# Danio rerio si:ch211-206k20.5 (chromosome 6 open reading frame 203)

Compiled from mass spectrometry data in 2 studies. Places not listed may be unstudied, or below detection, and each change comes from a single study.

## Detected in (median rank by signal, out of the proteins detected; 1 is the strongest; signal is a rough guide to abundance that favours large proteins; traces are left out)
ventricle: #2800 of 5000 (1 study)
atrium: #3100 of 5300 (1 study)
larval trunk: #4500 of 6800 (1 study)